== Danio rerio tubb2b, Tubulin beta chain ==

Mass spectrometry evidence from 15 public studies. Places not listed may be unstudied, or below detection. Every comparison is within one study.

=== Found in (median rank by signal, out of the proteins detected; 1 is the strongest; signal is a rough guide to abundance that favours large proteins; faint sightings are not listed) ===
testis: #5 of 1100 (1 study)
PAC2 cells: #44 of 6400 (1 study)
tectum and habenula: #20 of 720 (1 study)
telencephalon: #25 of 700 (1 study)
medulla oblongata: #34 of 580 (1 study)
gastrointestinal tract: #84 of 1700 (1 study)
embryo: #140 of 1500 (3 studies, 110 to 270)
larval trunk: #350 of 5700 (1 study)
eye: #210 of 1700 (2 studies, 120 to 300)
liver: #630 of 5200 (1 study)
sperm: #660 of 4700 (1 study)
larva: #390 of 1300 (1 study)

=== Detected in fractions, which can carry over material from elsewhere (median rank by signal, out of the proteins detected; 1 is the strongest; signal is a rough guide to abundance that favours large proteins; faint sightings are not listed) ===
brain, myelin: #12 of 480 (1 study)
lens, cortex: #74 of 1600 (1 study)
lens, nucleus: #100 of 1500 (1 study)